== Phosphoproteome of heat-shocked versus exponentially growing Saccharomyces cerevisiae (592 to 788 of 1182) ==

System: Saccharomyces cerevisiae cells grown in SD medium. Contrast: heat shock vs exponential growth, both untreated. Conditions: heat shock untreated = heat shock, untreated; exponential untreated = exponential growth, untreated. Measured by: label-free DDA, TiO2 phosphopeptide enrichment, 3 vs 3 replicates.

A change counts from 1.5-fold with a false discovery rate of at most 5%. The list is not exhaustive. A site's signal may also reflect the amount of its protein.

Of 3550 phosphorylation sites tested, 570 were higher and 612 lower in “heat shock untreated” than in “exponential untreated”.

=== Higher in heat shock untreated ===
* PAL1 S26 [Q05518]: 3.6×, 3/3 agree
* RMT2 S181 [Q03305]: 3.6×, 3/3 agree
* YLR257W S69 [Q06146]: 3.6×, 3/3 agree
* VNX1 S32 [P42839]: 3.6×, 3/3 agree
* YNL194C T277 [P40169]: 3.6×, 3/3 agree
* NOT5 S302 [Q12514]: 3.6×, 2/2 agree
* CDC37 S17 [P06101]: 3.6×, 3/3 agree
* BAP2 S21 [P38084]: 3.5×, 3/3 agree
* RBS1 T171 [Q05672]: 3.5×, 3/3 agree
* VRP1 S519 [P37370]: 3.5×, 3/3 agree
* GSY2 S651 [P27472]: 3.5×, 3/3 agree
* YBP1 S552 [P38315]: 3.5×, 3/3 agree
* GPT2 T692 [P36148]: 3.4×, 3/3 agree
* ISF1 S119 [P32488]: 3.4×, 3/3 agree
* YDL199C S65 [Q12407]: 3.4×, 3/3 agree
* MSB3 S33 [P48566]: 3.4×, 3/3 agree
* BUD3 S1603 [P25558]: 3.4×, 3/3 agree
* BOI1 T670 [P38041]: 3.4×, 3/3 agree
* ABP1 S365 [P15891]: 3.4×, 3/3 agree
* SEC9 T193 [P40357]: 3.4×, 3/3 agree
* IGO1 S64 [P53897]: 3.4×, 2/2 agree
* AKL1 T550 [P38080]: 3.3×, 3/3 agree
* YER079W T53 [P40052]: 3.3×, 2/2 agree
* CCC1 S53 [P47818]: 3.3×, 3/3 agree
* SLA2 T294 [P33338]: 3.3×, 3/3 agree
* SEC9 S192 [P40357]: 3.3×, 3/3 agree
* YJL070C S178 [P40361]: 3.3×, 2/2 agree
* CDC37 S14 [P06101]: 3.3×, 3/3 agree
* TMA10 S79 [Q06177]: 3.3×, 2/2 agree
* CAB3 S233 [P36076]: 3.3×, 3/3 agree
* SNF7 S213 [P39929]: 3.3×, 3/3 agree
* FBA1 S313 [P14540]: 3.3×, 3/3 agree
* VNX1 S110 [P42839]: 3.3×, 3/3 agree
* STE12 S226 [P13574]: 3.2×, 3/3 agree
* LSB3 S315 [P43603]: 3.2×, 2/2 agree
* GLC8 S224 [P41818]: 3.2×, 3/3 agree
* ZRT2 S170 [Q12436]: 3.2×, 3/3 agree
* TPO4 S602 [Q12256]: 3.2×, 3/3 agree
* BAP2 S24 [P38084]: 3.2×, 3/3 agree
* SEC9 S190 [P40357]: 3.1×, 3/3 agree
* NBP2 S102 [Q12163]: 3.1×, 3/3 agree
* BEM3 S396 [P32873]: 3.1×, 3/3 agree
* CRM2 S751 [Q12275]: 3.1×, 3/3 agree
* OSH2 T488 [Q12451]: 3.1×, 3/3 agree
* MSL5 S376 [Q12186]: 3.1×, 3/3 agree
* TCO89 S287 [Q08921]: 3.1×, 3/3 agree
* IML2 S268 [P47031]: 3.1×, 3/3 agree
* CYS4 S424 [P32582]: 3.1×, 3/3 agree
* ESF1 S223 [Q06344]: 3.1×, 3/3 agree
* CDC33 S15 [P07260]: 3.1×, 3/3 agree
* LYS21 T410 [Q12122]: 3×, 3/3 agree
* ARP4 T338 [P80428]: 3×, 3/3 agree
* RHO5 T242 [P53879]: 3×, 3/3 agree
* ZEO1 T22 [Q08245]: 3×, 3/3 agree
* MBF1 S143 [O14467]: 3×, 3/3 agree
* VMA2 S515 [P16140]: 3×, 3/3 agree
* AIM21 S284 [P40563]: 3×, 3/3 agree
* YAP1 S533 [P19880]: 3×, 3/3 agree
* HEK2 S362 [P38199]: 3×, 3/3 agree
* BNI4 S618 [P53858]: 3×, 3/3 agree
* SYH1 S644 [Q02875]: 2.9×, 3/3 agree
* TPO4 T608 [Q12256]: 2.9×, 3/3 agree
* TPO4 T606 [Q12256]: 2.9×, 3/3 agree
* YPR172W T103 [Q06608]: 2.9×, 3/3 agree
* YPR172W S99 [Q06608]: 2.9×, 3/3 agree
* UBX7 T349 [P38349]: 2.9×, 3/3 agree
* CDC24 S803 [P11433]: 2.9×, 3/3 agree
* EIS1 S780 [Q05050]: 2.9×, 3/3 agree
* SSB1 S515 [P11484]: 2.9×, 3/3 agree
* SRC1 S206 [Q03707]: 2.9×, 3/3 agree
* PAN1 S1003 [P32521]: 2.9×, 3/3 agree
* YSC84 S374 [P32793]: 2.9×, 3/3 agree
* TY1B-PL S1105 [Q12414]: 2.9×, 3/3 agree
* YCL012C S74 [Q8J0M4]: 2.9×, 3/3 agree
* TPO1 S91 [Q07824]: 2.9×, 2/2 agree
* UTP14 S668 [Q04500]: 2.9×, 3/3 agree
* RDI1 S40 [Q12434]: 2.8×, 3/3 agree
* SPT6 S136 [P23615]: 2.8×, 3/3 agree
* VMA1 T131 [P17255]: 2.8×, 3/3 agree

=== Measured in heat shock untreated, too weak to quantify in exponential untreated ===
* YFR016C S523 [P43597]: 3/3 replicates
* MTC4 S85 [P38335]: 3/3 replicates
* KIN4 S482 [Q01919]: 3/3 replicates
* PSP2 S383 [P50109]: 3/3 replicates
* PHM7 S804 [Q12252]: 3/3 replicates
* HRK1 T495 [Q08732]: 3/3 replicates
* SET5 S458 [P38890]: 3/3 replicates
* SSD1 S202 [P24276]: 3/3 replicates
* FAR11 T520 [P53917]: 3/3 replicates
* FUI1 T54 [P38196]: 3/3 replicates
* PRS5 S123 and/or T127 [Q12265]: 3/3 replicates
* PXL1 S193 [P36166]: 3/3 replicates
* YAR1 T161 [P46683]: 3/3 replicates
* CUB1 S293 [Q08977]: 3/3 replicates
* PBP1 S479 [P53297]: 3/3 replicates
* SES1 S74 [P07284]: 3/3 replicates
* PNS1 S63 [Q12412]: 3/3 replicates
* SYP1 S245 [P25623]: 3/3 replicates
* MAK21 S62 [Q12176]: 3/3 replicates

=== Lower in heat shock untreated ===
* ALR1 S357 [Q08269]: 4.3×, 3/3 agree
* RCN2 S201 [Q12044]: 4.2×, 2/2 agree
* MHP1 S174 and/or S176 [P43638]: 4.2×, 3/3 agree
* HIP1 S67 [P06775]: 4.2×, 3/3 agree
* SLG1 S353 [P54867]: 4.2×, 3/3 agree
* HAA1 S489 [Q12753]: 4.2×, 3/3 agree
* YLR177W S31 [Q06251]: 4.2×, 2/2 agree
* YLR177W S34 [Q06251]: 4.2×, 2/2 agree
* MSC3 S64 [Q05812]: 4.2×, 3/3 agree
* STE12 S400 [P13574]: 4.2×, 3/3 agree
* RPC82 S394 [P32349]: 4.2×, 3/3 agree
* PTP3 S492 [P40048]: 4.1×, 3/3 agree
* HPC2 S307 [Q01448]: 4.1×, 3/3 agree
* SLA1 S437 [P32790]: 4.1×, 3/3 agree
* GIN4 S460 [Q12263]: 4×, 3/3 agree
* EDC3 S257 [P39998]: 4×, 3/3 agree
* MSN4 S316 [P33749]: 4×, 3/3 agree
* MIH1 S417 [P23748]: 4×, 2/2 agree
* SAK1 S1126 [P38990]: 4×, 3/3 agree
* NRT1 T593 [Q08485]: 3.9×, 2/2 agree
* YBR225W S533 [P38321]: 3.9×, 3/3 agree
* SCH9 T723 [P11792]: 3.9×, 3/3 agree
* BNI4 S524 [P53858]: 3.9×, 3/3 agree
* SLG1 T356 [P54867]: 3.8×, 3/3 agree
* EIS1 S763 [Q05050]: 3.8×, 3/3 agree
* HPR1 S675 [P17629]: 3.8×, 2/2 agree
* EIS1 S775 [Q05050]: 3.8×, 3/3 agree
* YML119W S310 [Q03208]: 3.8×, 2/2 agree
* BEM2 T1049 [P39960]: 3.8×, 3/3 agree
* SEC16 S841 [P48415]: 3.8×, 3/3 agree
* IGO2 S106 [Q9P305]: 3.8×, 3/3 agree
* FAR11 S18 [P53917]: 3.8×, 3/3 agree
* CET1 S15 [O13297]: 3.8×, 2/2 agree
* BOI1 S206 [P38041]: 3.8×, 3/3 agree
* STE20 T546 [Q03497]: 3.7×, 3/3 agree
* PKH2 S51 [Q12236]: 3.7×, 2/2 agree
* PAR32 S39 [Q12515]: 3.7×, 3/3 agree
* IES1 S36 [P43579]: 3.7×, 3/3 agree
* CDC5 T70 and/or S73 [P32562]: 3.7×, 2/2 agree
* MSN4 S319 [P33749]: 3.7×, 3/3 agree
* SFL1 S220 [P20134]: 3.7×, 2/2 agree
* PMD1 S817 [P32634]: 3.6×, 2/2 agree
* YMR295C S23 [Q03559]: 3.6×, 3/3 agree
* NVJ1 T251 [P38881]: 3.6×, 3/3 agree
* LSB3 S397 [P43603]: 3.6×, 3/3 agree
* MLF3 S322 [P32047]: 3.6×, 3/3 agree
* SYP1 S405 [P25623]: 3.6×, 2/2 agree
* RGA1 T278 [P39083]: 3.6×, 2/2 agree
* SEC7 S772 [P11075]: 3.6×, 3/3 agree
* MTC1 S340 [P47018]: 3.6×, 3/3 agree
* EIS1 S23 [Q05050]: 3.5×, 3/3 agree
* NUP1 S147 [P20676]: 3.5×, 3/3 agree
* SVL3 S551 [Q03088]: 3.5×, 3/3 agree
* SWI6 S149 [P09959]: 3.5×, 3/3 agree
* WHI4 S283 [Q07655]: 3.5×, 3/3 agree
* SEC16 S678 [P48415]: 3.5×, 3/3 agree
* SBE22 S180 [P38814]: 3.4×, 3/3 agree
* DNF1 S53 [P32660]: 3.4×, 3/3 agree
* DNF3 S1593 [Q12674]: 3.4×, 2/2 agree
* TRS120 S362 [Q04183]: 3.4×, 2/2 agree
* MAM3 S522 [Q12296]: 3.4×, 3/3 agree
* KSP1 S624 [P38691]: 3.4×, 3/3 agree
* LEO1 S372 [P38439]: 3.3×, 3/3 agree
* DGR2 S716 [P32330]: 3.3×, 2/2 agree
* NET1 S1066 [P47035]: 3.3×, 2/2 agree
* MIH1 S27 [P23748]: 3.3×, 3/3 agree
* NTE1 S634 [Q04958]: 3.3×, 3/3 agree
* HBT1 S979 [Q07653]: 3.3×, 2/2 agree
* MDG1 S288 [P53885]: 3.3×, 3/3 agree
* MDG1 S291 [P53885]: 3.2×, 3/3 agree
* HOF1 S421 [Q05080]: 3.2×, 2/2 agree
* FMP42 S269 [Q04991]: 3.2×, 3/3 agree
* STE20 S562 [Q03497]: 3.2×, 3/3 agree
* EDE1 S244 [P34216]: 3.2×, 3/3 agree
* MSO1 S100 [P53604]: 3.2×, 3/3 agree
* TGL1 S538 [P34163]: 3.2×, 3/3 agree
* FET4 S35 [P40988]: 3.2×, 2/2 agree
* RIM21 S409 [P48565]: 3.2×, 3/3 agree
* FAB1 S186 [P34756]: 3.2×, 3/3 agree

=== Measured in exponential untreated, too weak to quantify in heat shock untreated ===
* TPI1 S211 [P00942]: 3/3 replicates
* GIN4 S812 and/or S815 [Q12263]: 3/3 replicates
* CAP2 S92 [P13517]: 3/3 replicates
* PIN4 S56 [P34217]: 3/3 replicates
* VAC7 S494 [P53950]: 3/3 replicates
* BUD13 S58 and/or S60 [P46947]: 3/3 replicates
* ARP4 S353 [P80428]: 3/3 replicates
* TAF5 S787 [P38129]: 3/3 replicates
* YJR098C S138 [P47139]: 3/3 replicates
* ATG13 S656 [Q06628]: 3/3 replicates
* GIS4 S642 [Q04233]: 3/3 replicates
* LAM4 S458 [P38800]: 3/3 replicates
* SEC16 S1778 [P48415]: 3/3 replicates
* MRPL4 S287 [P36517]: 3/3 replicates
* TIF5 S172 [P38431]: 3/3 replicates
* STB3 S337 [Q12427]: 3/3 replicates
* ROX1 S176 [P25042]: 3/3 replicates
* YJL163C S68 [P46996]: 3/3 replicates
* NOP6 S45 [Q07623]: 3/3 replicates
* ESC1 S1144 [Q03661]: 3/3 replicates